Proteome of uninduced POE human Ewing sarcoma cells carrying an inducible EWSR1-FLI1 shRNA (1 to 204 of 4896)

POE is a Ewing sarcoma cell line carrying the EWSR1-FLI1 fusion, the chimeric transcription factor that defines most cases of the disease. A doxycycline-inducible shRNA against the fusion was introduced into the line. These cells were cultured without doxycycline, so the fusion remains expressed.

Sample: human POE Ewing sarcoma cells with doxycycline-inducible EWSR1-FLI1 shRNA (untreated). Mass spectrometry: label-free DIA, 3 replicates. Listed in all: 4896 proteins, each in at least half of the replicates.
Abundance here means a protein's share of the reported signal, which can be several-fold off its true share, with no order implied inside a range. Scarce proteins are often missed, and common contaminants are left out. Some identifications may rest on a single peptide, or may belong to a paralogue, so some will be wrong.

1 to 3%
EEF2 (Elongation factor 2)
GAPDH (Glyceraldehyde-3-phosphate dehydrogenase)
HSPA8 (Heat shock cognate 71 kDa protein)
PKM (Pyruvate kinase PKM)

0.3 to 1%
ACTBL2 (Beta-actin-like protein 2)
ALDOA (Fructose-bisphosphate aldolase A)
ATP5F1A (ATP synthase F(1) complex subunit alpha, mitochondrial)
ATP5F1B (ATP synthase F(1) complex subunit beta, mitochondrial)
CALR (Calreticulin)
CAPN1 (Calpain-1 catalytic subunit)
CES1 (Liver carboxylesterase 1)
CLTC (Clathrin heavy chain 1)
DPYSL2 (Dihydropyrimidinase-related protein 2)
EEF1A2 (Elongation factor 1-alpha 2)
EEF1G (Elongation factor 1-gamma)
ENO1 (Alpha-enolase)
FASN (Fatty acid synthase)
FLNA (Filamin-A)
GANAB (Neutral alpha-glucosidase AB)
GSTP1 (Glutathione S-transferase P)
H4C1 (Histone H4)
HNRNPA2B1 (Heterogeneous nuclear ribonucleoproteins A2/B1)
HNRNPK (Heterogeneous nuclear ribonucleoprotein K)
HNRNPU (Heterogeneous nuclear ribonucleoprotein U)
HSP90AB1 (Heat shock protein HSP 90-beta)
HSP90B1 (Endoplasmin)
HSPA5 (Endoplasmic reticulum chaperone BiP)
HSPA9 (Stress-70 protein, mitochondrial)
HSPD1 (60 kDa heat shock protein, mitochondrial)
LDHA (L-lactate dehydrogenase A chain)
LDHB (L-lactate dehydrogenase B chain)
NPM1 (Nucleophosmin)
PDIA3 (Protein disulfide-isomerase A3)
PGK1 (Phosphoglycerate kinase 1)
PRKDC (DNA-dependent protein kinase catalytic subunit)
RAN (GTP-binding nuclear protein Ran)
SRP68 (Signal recognition particle subunit SRP68)
TUBB (Tubulin beta chain)
UBA1 (Ubiquitin-like modifier-activating enzyme 1)
VCP (Transitional endoplasmic reticulum ATPase)
YBX1 (Y-box-binding protein 1)
YWHAE (14-3-3 protein epsilon)

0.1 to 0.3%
ABCF1 (ATP-binding cassette sub-family F member 1)
ACLY (ATP-citrate synthase)
AHCY (Adenosylhomocysteinase)
AHNAK (Neuroblast differentiation-associated protein AHNAK)
AKAP12 (A-kinase anchor protein 12)
ANXA5 (Annexin A5)
ANXA6 (Annexin A6)
ATIC (Bifunctional purine biosynthesis protein ATIC)
BIN1 (Myc box-dependent-interacting protein 1)
CAD (Multifunctional protein CAD)
CAND1 (Cullin-associated NEDD8-dissociated protein 1)
CANX (Calnexin)
CCT2 (T-complex protein 1 subunit beta)
CCT3 (T-complex protein 1 subunit gamma)
CCT4 (T-complex protein 1 subunit delta)
CCT5 (T-complex protein 1 subunit epsilon)
CCT6A (T-complex protein 1 subunit zeta)
CCT7 (T-complex protein 1 subunit eta)
CCT8 (T-complex protein 1 subunit theta)
CD2BP2 (CD2 antigen cytoplasmic tail-binding protein 2)
CFL1 (Cofilin-1)
CKAP4 (Cytoskeleton-associated protein 4)
CKB (Creatine kinase B-type)
CLIC1 (Chloride intracellular channel protein 1)
COPA (Coatomer subunit alpha)
CS (Citrate synthase, mitochondrial)
CSE1L (Exportin-2)
DDX21 (Nucleolar RNA helicase 2)
DDX5 (Probable ATP-dependent RNA helicase DDX5)
DHX9 (ATP-dependent RNA helicase A)
DNAH8 (Dynein axonemal heavy chain 8)
DPYSL5 (Dihydropyrimidinase-related protein 5)
DYNC1H1 (Cytoplasmic dynein 1 heavy chain 1)
EEF1D (Elongation factor 1-delta)
EIF3A (Eukaryotic translation initiation factor 3 subunit A)
EIF3B (Eukaryotic translation initiation factor 3 subunit B)
EIF4A1 (Eukaryotic initiation factor 4A-I)
EPB41L2 (Band 4.1-like protein 2)
EPRS1 (Bifunctional glutamate/proline--tRNA ligase)
EXOC1 (Exocyst complex component 1)
EXOSC3 (Exosome complex component RRP40)
FH (Fumarate hydratase, mitochondrial)
FKBP4 (Peptidyl-prolyl cis-trans isomerase FKBP4)
FSCN1 (Fascin)
GCN1 (Stalled ribosome sensor GCN1)
GDI2 (Rab GDP dissociation inhibitor beta)
H1-5 (Histone H1.5)
HDLBP (Vigilin)
HNRNPC (Heterogeneous nuclear ribonucleoproteins C1/C2)
HNRNPD (Heterogeneous nuclear ribonucleoprotein D0)
HNRNPL (Heterogeneous nuclear ribonucleoprotein L)
HNRNPM (Heterogeneous nuclear ribonucleoprotein M)
HSP90AA1 (Heat shock protein HSP 90-alpha)
HSPA4 (Heat shock 70 kDa protein 4)
HSPA4L (Heat shock 70 kDa protein 4L)
HSPH1 (Heat shock protein 105 kDa)
HUWE1 (E3 ubiquitin-protein ligase HUWE1)
HYOU1 (Hypoxia up-regulated protein 1)
IARS1 (Isoleucine--tRNA ligase, cytoplasmic)
IGF2BP1 (Insulin-like growth factor 2 mRNA-binding protein 1)
ILF2 (Interleukin enhancer-binding factor 2)
ILF3 (Interleukin enhancer-binding factor 3)
IPO5 (Importin-5)
IQGAP1 (Ras GTPase-activating-like protein IQGAP1)
KPNB1 (Importin subunit beta-1)
LARS1 (Leucine--tRNA ligase, cytoplasmic)
LMNB1 (Lamin-B1)
LRPPRC (Leucine-rich PPR motif-containing protein, mitochondrial)
MATR3 (Matrin-3)
MDH2 (Malate dehydrogenase, mitochondrial)
MED14 (Mediator of RNA polymerase II transcription subunit 14)
MINPP1 (Multiple inositol polyphosphate phosphatase 1)
MSN (Moesin)
MYH9 (Myosin-9)
NAP1L1 (Nucleosome assembly protein 1-like 1)
NARS1 (Asparagine--tRNA ligase, cytoplasmic)
NASP (Nuclear autoantigenic sperm protein)
NCL (Nucleolin)
NONO (Non-POU domain-containing octamer-binding protein)
P4HB (Protein disulfide-isomerase)
PA2G4 (Proliferation-associated protein 2G4)
PAICS (Bifunctional phosphoribosylaminoimidazole carboxylase/phosphoribosylaminoimidazole succinocarboxamide synthetase)
PARP1 (Poly [ADP-ribose] polymerase 1)
PCBP1 (Poly(rC)-binding protein 1)
PCBP2 (Poly(rC)-binding protein 2)
PDIA4 (Protein disulfide-isomerase A4)
PDIA6 (Protein disulfide-isomerase A6)
PEBP1 (Phosphatidylethanolamine-binding protein 1)
PFN1 (Profilin-1)
PGAM1 (Phosphoglycerate mutase 1)
PGD (6-phosphogluconate dehydrogenase, decarboxylating)
PHB1 (Prohibitin 1)
PHB2 (Prohibitin-2)
PHGDH (D-3-phosphoglycerate dehydrogenase)
PIK3AP1 (Phosphoinositide 3-kinase adapter protein 1)
POTEI (POTE ankyrin domain family member I)
PPA1 (Inorganic pyrophosphatase)
PPIA (Peptidyl-prolyl cis-trans isomerase A)
PPIB (Peptidyl-prolyl cis-trans isomerase B)
PRDX1 (Peroxiredoxin-1)
PRDX6 (Peroxiredoxin-6)
PRKCSH (Glucosidase 2 subunit beta)
PRPF8 (Pre-mRNA-processing-splicing factor 8)
PTBP1 (Polypyrimidine tract-binding protein 1)
QARS1 (Glutamine--tRNA ligase)
RACK1 (Small ribosomal subunit protein RACK1)
RNF213 (E3 ubiquitin-protein ligase RNF213)
RNGTT (mRNA-capping enzyme)
RPL12 (Large ribosomal subunit protein uL11)
RPL13 (Large ribosomal subunit protein eL13)
RPL18 (Large ribosomal subunit protein eL18)
RPL23 (Large ribosomal subunit protein uL14)
RPL23A (Large ribosomal subunit protein uL23)
RPL3 (Large ribosomal subunit protein uL3)
RPL4 (Large ribosomal subunit protein uL4)
RPL5 (Large ribosomal subunit protein uL18)
RPL6 (Large ribosomal subunit protein eL6)
RPL7 (Large ribosomal subunit protein uL30)
RPL7A (Large ribosomal subunit protein eL8)
RPL8 (Large ribosomal subunit protein uL2)
RPL9 (Large ribosomal subunit protein uL6)
RPN1 (Dolichyl-diphosphooligosaccharide--protein glycosyltransferase subunit 1)
RPS14 (Small ribosomal subunit protein uS11)
RPS15 (Small ribosomal subunit protein uS19)
RPS18 (Small ribosomal subunit protein uS13)
RPS2 (Small ribosomal subunit protein uS5)
RPS3 (Small ribosomal subunit protein uS3)
RPS3A (Small ribosomal subunit protein eS1)
RPS4X (Small ribosomal subunit protein eS4, X isoform)
RPS6 (Small ribosomal subunit protein eS6)
RPS8 (Small ribosomal subunit protein eS8)
RPSA (Small ribosomal subunit protein uS2)
RRBP1 (Ribosome-binding protein 1)
SEPTIN10 (Septin-10)
SERBP1 (SERPINE1 mRNA-binding protein 1)
SERPINH1 (Serpin H1)
SFPQ (Splicing factor, proline- and glutamine-rich)
SMC3 (Structural maintenance of chromosomes protein 3)
SND1 (Staphylococcal nuclease domain-containing protein 1)
SNRNP200 (U5 small nuclear ribonucleoprotein 200 kDa helicase)
SORD (Sorbitol dehydrogenase)
STIP1 (Stress-induced-phosphoprotein 1)
TCP1 (T-complex protein 1 subunit alpha)
TKT (Transketolase)
TLN1 (Talin-1)
TPI1 (Triosephosphate isomerase)
TRAP1 (Heat shock protein 75 kDa, mitochondrial)
TRIM28 (Transcription intermediary factor 1-beta)
TUFM (Elongation factor Tu, mitochondrial)
UAP1 (UDP-N-acetylhexosamine pyrophosphorylase)
UBE2L3 (Ubiquitin-conjugating enzyme E2 L3)
USP5 (Ubiquitin carboxyl-terminal hydrolase 5)
VARS1 (Valine--tRNA ligase)
VDAC1 (Non-selective voltage-gated ion channel VDAC1)
VDAC2 (Non-selective voltage-gated ion channel VDAC2)
VIM (Vimentin)
XPO1 (Exportin-1)
XRCC5 (X-ray repair cross-complementing protein 5)
XRCC6 (X-ray repair cross-complementing protein 6)
YWHAG (14-3-3 protein gamma)
YWHAQ (14-3-3 protein theta)
YWHAZ (14-3-3 protein zeta/delta)

Carboxylesterase 1 (CES1), a drug- and lipid-metabolising enzyme best known from liver, ranks among the five most abundant proteins in this line. Endoplasmic reticulum chaperones (endoplasmin, BiP, PDIA3, calreticulin) are also prominent.